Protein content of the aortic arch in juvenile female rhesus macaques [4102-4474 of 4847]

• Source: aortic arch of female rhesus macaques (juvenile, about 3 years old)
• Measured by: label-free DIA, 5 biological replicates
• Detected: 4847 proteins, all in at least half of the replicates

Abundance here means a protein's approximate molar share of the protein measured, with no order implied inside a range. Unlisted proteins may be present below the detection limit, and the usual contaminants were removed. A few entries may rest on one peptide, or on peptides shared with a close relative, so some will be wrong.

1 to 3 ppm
• A0A1D5Q0U1
• A0A1D5Q208
• A0A1D5Q290
• A0A1D5Q2L9
• A0A1D5Q3F5
• A0A1D5Q3Y4
• A0A1D5Q415
• A0A1D5Q4I2
• A0A1D5Q699
• A0A1D5Q6C9
• A0A1D5Q8S7
• A0A1D5Q9H8
• A0A1D5QAV9
• A0A1D5QB07
• A0A1D5QBM0
• A0A1D5QC18
• A0A1D5QCB0
• A0A1D5QCW6
• A0A1D5QFC8
• A0A1D5QFG2
• A0A1D5QFZ0
• A0A1D5QGZ9
• A0A1D5QH19
• A0A1D5QH53
• A0A1D5QIQ3
• A0A1D5QIY2
• A0A1D5QJY6
• A0A1D5QKG1
• A0A1D5QM43
• A0A1D5QMG5
• A0A1D5QN08
• A0A1D5QNV5
• A0A1D5QPJ6
• A0A1D5QRM5
• A0A1D5QT17
• A0A1D5QUX9
• A0A1D5QV78
• A0A1D5QWW6
• A0A1D5QXT5 FUN14 domain-containing protein 2
• A0A1D5QZK4
• A0A1D5QZN6
• A0A1D5QZR4
• A0A1D5R0J5
• A0A1D5R0L4
• A0A1D5R1H3
• A0A1D5R3J7
• A0A1D5R3Z0
• A0A1D5R416
• A0A1D5R4J9
• A0A1D5R6T2
• A0A1D5RAD9
• A0A1D5RCT4
• A0A1D5RFM4
• A0A1D5RHY7
• A0A1D5RJJ7
• A0A1D5RK71
• A0A1D5RKQ4
• A0A2Z4BXJ8 Tumor necrosis factor receptor superfamily member 5
• AAAS Aladin
• AAK1 AP2 associated kinase 1
• ABCD3 ATP-binding cassette sub-family D member 3
• ABL1 Tyrosine-protein kinase
• ACSF3 Malonate--CoA ligase ACSF3, mitochondrial
• ACTR5 Actin-related protein 5
• ADAMTS1 A disintegrin and metalloproteinase with thrombospondin motifs 1
• ADAR Double-stranded RNA-specific adenosine deaminase
• ADHFE1 Hydroxyacid-oxoacid transhydrogenase, mitochondrial
• ADORA2A Cytospin-A
• AFG1L AFG1-like ATPase
• AGFG1 Arf-GAP domain and FG repeat-containing protein 1
• AIFM2 Ferroptosis suppressor protein 1
• ANAPC4 Anaphase-promoting complex subunit 4
• ANKH ANKH inorganic pyrophosphate transport regulator
• ANKRD44 Ankyrin repeat domain 44
• APOF Apolipoprotein F
• ARFGAP3 ADP-ribosylation factor GTPase-activating protein 3
• ARHGEF7 Rho guanine nucleotide exchange factor 7
• ARL15 ADP-ribosylation factor-like protein 15
• ARVCF ARVCF delta catenin family member
• AS3MT Arsenite methyltransferase
• ASCC3 Activating signal cointegrator 1 complex subunit 3
• ATAT1 Alpha-tubulin N-acetyltransferase 1
• ATP8B2 Phospholipid-transporting ATPase
• ATP9A Phospholipid-transporting ATPase
• BCCIP BRCA2 and CDKN1A interacting protein
• BCL2L13 BCL2 like 13
• BCR BCR activator of RhoGEF and GTPase
• BRIX1 Ribosome biogenesis protein BRX1 homolog
• C14H11orf98 Integrator complex subunit 5
• CAMK1 calcium/calmodulin-dependent protein kinase
• CAMP Cathelicidin antimicrobial peptide
• CARS2 Probable cysteine--tRNA ligase, mitochondrial
• CBS Cystathionine beta-synthase
• CCDC132 Coiled-coil domain-containing protein 132 isoform a
• CDC16 Cell division cycle 16
• CDK4 Cyclin-dependent kinase 4
• CHST9 Carbohydrate sulfotransferase
• CILP Cartilage intermediate layer protein 1
• CLYBL Citramalyl-CoA lyase, mitochondrial
• CNST Consortin, connexin sorting protein
• COG4 Conserved oligomeric Golgi complex subunit 4
• COQ8A Atypical kinase COQ8A, mitochondrial
• CPT2 Carnitine O-palmitoyltransferase 2, mitochondrial
• CRIM1 Cysteine-rich motor neuron 1 protein
• CRP Pentraxin family member
• CSNK1G3 non-specific serine/threonine protein kinase
• CTNNAL1 Alpha-catulin
• CTU2 Cytoplasmic tRNA 2-thiolation protein 2
• CUL4A Cullin-4A
• CWF19L1 CWF19-like protein 1
• CYB5R2 NADH-cytochrome b5 reductase
• CYBA Cytochrome b-245 light chain
• DAAM1 Disheveled-associated activator of morphogenesis 1
• DDX18 ATP-dependent RNA helicase
• DHRS7B Dehydrogenase/reductase SDR family member 7B
• DHX57 Putative ATP-dependent RNA helicase DHX57
• DIAPH1 Protein diaphanous homolog 1
• DIP2C Disco-interacting protein 2 homolog C
• DNAJC2 DnaJ homolog subfamily C member 2
• DPYD Dihydropyrimidine dehydrogenase [NADP(+)]
• DPYSL5 Dihydropyrimidinase-related protein 5
• DST Dystonin
• DTNBP1 Dystrobrevin binding protein 1
• EDIL3 EGF-like repeat and discoidin I-like domain-containing protein 3
• EFNB1 Ephrin-B1
• EGK_00246 UBA domain-containing protein
• EGK_00396 Low density lipoprotein receptor adapter protein 1
• EGK_00528 C2H2-type domain-containing protein
• EGK_02151 ATP-binding cassette sub-family B member 10, mitochondrial
• EGK_02841 Ig-like domain-containing protein
• EGK_03571 Alpha-1 type II collagen
• EGK_04088 Inhibitor of nuclear factor kappa-B kinase-interacting protein
• EGK_04196 Acyl-CoA dehydrogenase family member 10
• EGK_04320 Cyclin-dependent kinase 2-associated protein 1
• EGK_04344 Acetoacetyl-CoA synthetase
• EGK_04642 Serine/threonine-protein kinase 17B
• EGK_05469 Mannosyl-oligosaccharide glucosidase
• EGK_06647 Phosphatidylinositol 3,4,5-trisphosphate 5-phosphatase 2
• EGK_06782 Protocadherin Fat 3
• EGK_06931 SID1 transmembrane family member 2
• EGK_07686 ADAMTS-like protein 1
• EGK_08023 Sedoheptulokinase
• EGK_11346 Golgin B1
• EGK_11829 Chordin
• EGK_13136 Transcription factor 25
• EGK_14438 Phenylalanine--tRNA ligase, mitochondrial
• EGK_14450 Desmoplakin
• EGK_14526 CARMIL-like protein
• EGK_14957 Adenosine 3'-phospho 5'-phosphosulfate transporter 1
• EGK_15524 Thrombospondin-2
• EGK_16302 Protocadherin Fat 1
• EGK_16541 Neurolysin, mitochondrial
• EGK_17039 Coiled-coil domain containing 69
• EGK_18238 trans-L-3-hydroxyproline dehydratase
• EGK_18436 Protein sel-1 homolog 1
• EGK_19449 Enoyl-CoA hydratase domain-containing protein 3, mitochondrial
• EGK_20633 Histone deacetylase
• EIF2B2 Translation initiation factor eIF2B subunit beta
• EML4 Echinoderm microtubule-associated protein-like 4
• EXOG Nuclease EXOG, mitochondrial
• EXTL2 Exostosin-like 2
• F6RA20
• F6RVB4
• F6S3T8
• F6SE63
• F6TVW3
• F6UMF0
• F6W4Z5
• F6WCD0
• F6WRA7
• F6Z935
• F6Z9D7
• F6ZD52
• F7A308 Immunoglobulin V-set domain-containing protein
• F7AA05
• F7B5X0
• F7BM73
• F7CRC2
• F7DTM2
• F7E345
• F7ED82
• F7ESS2
• F7F4J1
• F7GI31
• F7GRE8
• F7HAV2
• F7HM20
• F7HP86 Zinc finger and BTB domain-containing protein 20
• FAM234A Protein FAM234A
• FARP1 FERM, ARHGEF and pleckstrin domain-containing protein 1
• FBXW8 F-box/WD repeat-containing protein 8
• FER Tyrosine-protein kinase
• FHIP1B FHF complex subunit HOOK-interacting protein 1B
• FLAD1 FAD synthase
• FLT1 Vascular endothelial growth factor receptor 1
• FNBP4 Formin-binding protein 4
• FOCAD Focadhesin
• FSTL3 Follistatin-related protein 3
• FXR2 FMR1 autosomal homolog 2
• G7MI49
• GAL3ST3 Galactose-3-O-sulfotransferase 3
• GANC Glucosidase alpha, neutral C
• GBP6 Guanylate binding protein family member 6
• GGA3 MIF4G domain-containing protein
• GGACT Gamma-glutamylaminecyclotransferase
• GID8 GID complex subunit 8 homolog
• GIGYF2 GRB10 interacting GYF protein 2
• GPR89A G protein-coupled receptor 89A
• GRIPAP1 GRIP1 associated protein 1
• H9FWG1
• HDAC5 Histone deacetylase
• HEATR5A HEAT repeat-containing protein 5A
• HECTD3 HECT domain E3 ubiquitin protein ligase 3
• HMGA1 High mobility group protein HMG-I/HMG-Y
• HMGCS1 Hydroxymethylglutaryl-CoA synthase
• HNRNPLL Heteroous nuclear ribonucleoprotein L like
• HVCN1 Voltage-gated hydrogen channel 1
• ICAM1 Intercellular adhesion molecule 1
• ICOSLG ICOS ligand
• IGF1R Tyrosine-protein kinase receptor
• IGF2BP2 Insulin-like growth factor 2 mRNA-binding protein 2
• INTS2 Integrator complex subunit 2
• ISCA2 Iron-sulfur cluster assembly 2 homolog, mitochondrial
• ISG15 Ubiquitin-like protein ISG15
• ITFG1 Integrin alpha FG-GAP repeat containing 1
• ITGB2 Integrin beta
• ITGB3 Integrin beta
• KIAA1191 Putative monooxygenase p33MONOX
• KIAA1217 KIAA1217
• KIF13A Kinesin family member 13A
• KIFBP KIF-binding protein
• KYAT3 Kynurenine--oxoglutarate transaminase 3
• LARS2 leucine--tRNA ligase
• LCLAT1 Lysocardiolipin acyltransferase 1
• LGALS8 Galectin
• LGR6 Leucine rich repeat containing G protein-coupled receptor 6
• LHFPL6 LHFPL tetraspan subfamily member 6
• LOC714190 Ig-like domain-containing protein
• LOC716161 Thymidine phosphorylase
• LOC719082 FAM21/CAPZIP domain-containing protein
• LPCAT1 Lysophosphatidylcholine acyltransferase 1
• LRRFIP2 Leucine-rich repeat flightless-interacting protein 2
• MAF1 Repressor of RNA polymerase III transcription MAF1
• MAN1A1 alpha-1,2-Mannosidase
• MANBA Beta-mannosidase
• MEAK7 MTOR-associated protein MEAK7
• MIPEP Mitochondrial intermediate peptidase
• MOCS3 Adenylyltransferase and sulfurtransferase MOCS3
• MON1B Vacuolar fusion protein MON1 homolog
• MPO Myeloperoxidase
• MRPL23 Large ribosomal subunit protein uL23m
• MRPL38 Large ribosomal subunit protein mL38
• MRPL45 Large ribosomal subunit protein mL45
• MRPL49 Large ribosomal subunit protein mL49
• MRPS11 Small ribosomal subunit protein uS11m
• MRPS6 Small ribosomal subunit protein bS6m
• MTMR12 Myotubularin-related protein 12
• MVD Diphosphomevalonate decarboxylase
• MYO6 Unconventional myosin-VI
• N4BP1 NEDD4-binding protein 1
• NAGLU Alpha-N-acetylglucosaminidase
• NAT1 arylamine N-acetyltransferase
• NDRG3 NDRG family member 3
• NDUFAF7 Protein arginine methyltransferase NDUFAF7
• NFU1 NFU1 iron-sulfur cluster scaffold homolog, mitochondrial
• NGLY1 Peptide-N(4)-(N-acetyl-beta-glucosaminyl)asparagine amidase
• NHERF1 Na(+)/H(+) exchange regulatory cofactor NHE-RF1
• NOP16 Nucleolar protein 16
• NQO2 Ribosyldihydronicotinamide dehydrogenase [quinone]
• NT5DC1 5'-nucleotidase domain-containing protein 1
• NUDT16L1 Tudor-interacting repair regulator protein
• NUP153 Nuclear pore complex protein Nup153
• NUP214 Nuclear pore complex protein Nup214
• NUP98 Nuclear pore complex protein Nup98-Nup96
• ORMDL1 ORM1-like protein
• OSBPL10 Oxysterol-binding protein
• OSR1 Protein odd-skipped-related 1
• P3H3 procollagen-proline 3-dioxygenase
• PANK2 pantothenate kinase
• PCIF1 mRNA (2'-O-methyladenosine-N(6)-)-methyltransferase
• PDE1B Phosphodiesterase
• PDS5B PDS5 cohesin associated factor B
• PGM2L1 Glucose 1,6-bisphosphate synthase
• PHF1 PHD finger protein 1
• PHIP PH-interacting protein
• PHLDB2 Pleckstrin homology like domain family B member 2
• PITPNM1 Membrane-associated phosphatidylinositol transfer protein 1 isoform a
• PLEKHO1 Pleckstrin homology domain-containing family O member 1
• PLPP1 Phospholipid phosphatase 1
• PLRG1 Pleiotropic regulator 1
• PNMA1 PNMA family member 1
• PPP1R1A Protein phosphatase 1 regulatory subunit 1A
• PPP6R1 Protein phosphatase 6 regulatory subunit 1
• PPP6R3 Protein phosphatase 6 regulatory subunit 3
• PTK7 Inactive tyrosine-protein kinase 7
• PTPRC Receptor-type tyrosine-protein phosphatase C
• PTPRM protein-tyrosine-phosphatase
• PTPRS Receptor-type tyrosine-protein phosphatase S
• RALGAPB Ral GTPase-activating protein subunit beta
• RASA3 Ras GTPase-activating protein 3
• RAVER1 Ribonucleoprotein PTB-binding 1
• RBM22 Pre-mRNA-splicing factor RBM22
• RBM26 RNA-binding protein 26
• RBPJ Recombining binding protein suppressor of hairless
• RCL1 RNA 3'-terminal phosphate cyclase-like protein
• RCOR3 REST corepressor 3
• RDH5 Biogenesis of lysosome-related organelles complex 1 subunit 1
• REM1 GTP-binding protein
• RERG Ras-related and estrogen-regulated growth inhibitor
• RGP1 RGP1 homolog, RAB6A GEF complex partner 1
• RHAG Ammonium transporter Rh type A
• RIT1 small monomeric GTPase
• RNF213 E3 ubiquitin-protein ligase RNF213
• RRP9 U3 small nucleolar RNA-interacting protein 2
• RUFY3 RUN and FYVE domain containing 3
• SACS Sacsin
• SCAF8 SR-related CTD associated factor 8
• SCFD2 Sec1 family domain containing 2
• SEC24A SEC24 homolog A, COPII coat complex component
• SEMA3C Semaphorin-3C
• SEPSECS O-phosphoseryl-tRNA(Sec) selenium transferase
• SF3B5 Splicing factor 3B subunit 5
• SIAE Sialate O-acetylesterase
• SIPA1L2 Signal induced proliferation associated 1 like 2
• SIRT5 NAD-dependent protein deacylase sirtuin-5, mitochondrial
• SLC25A51 Mitochondrial carrier triple repeat protein 1
• SLC39A10 Solute carrier family 39 member 10
• SLC4A1AP Solute carrier family 4 member 1 adaptor protein
• SLC4A2 Anion exchange protein
• SMARCD3 SWI/SNF related, matrix associated, actin dependent regulator of chromatin, subfamily d, member 3
• SMG5 Nonsense-mediated mRNA decay factor
• SNAP29 Synaptosomal-associated protein 29
• SNRPA U1 small nuclear ribonucleoprotein A
• SNX21 Sorting nexin family member 21
• SNX4 Sorting nexin-4
• SON Protein SON isoform F
• SOS1 SOS Ras/Rac guanine nucleotide exchange factor 1
• SPG21 Maspardin
• SRBD1 S1 RNA-binding domain-containing protein 1
• SREK1 Splicing regulatory glutamic acid and lysine rich protein 1
• STK39 non-specific serine/threonine protein kinase
• SUPT6H Transcription elongation factor SPT6
• SUSD2 Sushi domain containing 2
• SYMPK Symplekin
• TBC1D22A TBC1 domain family member 22A
• TBL1X Transducin beta like 1 X-linked
• TCOF1 Treacle ribosome biosis factor 1
• THBS3 Thrombospondin 3
• THOC3 THO complex subunit 3
• TIMM23 Mitochondrial import inner membrane translocase subunit TIM23
• TIMMDC1 Complex I assembly factor TIMMDC1, mitochondrial
• TMEM126A Transmembrane protein 126A
• TMEM63A Transmembrane protein 63A
• TNFSF13 Tumor necrosis factor ligand superfamily member 13
• TOR1A Torsin
• TRAPPC11 Trafficking protein particle complex subunit 11
• TRIM26 Tripartite motif-containing protein 26
• TRIO non-specific serine/threonine protein kinase
• TRIP11 Thyroid hormone receptor interactor 11
• TSFM Elongation factor Ts, mitochondrial
• TUBB1 Tubulin beta chain
• UPF3B UPF3B regulator of nonsense mediated mRNA decay
• USE1 Vesicle transport protein USE1
• VIPAS39 Spermatogenesis-defective protein 39 homolog
• VPS37C VPS37C subunit of ESCRT-I
• VPS39 VPS39 subunit of HOPS complex
• VRK1 Serine/threonine-protein kinase VRK1
• VWA8 von Willebrand factor A domain-containing protein 8
• WDFY3 WD repeat and FYVE domain-containing protein 3
• WDR37 WD repeat-containing protein 37
• WNK1 non-specific serine/threonine protein kinase
• XPO4 Exportin-4
• XPO5 Exportin-5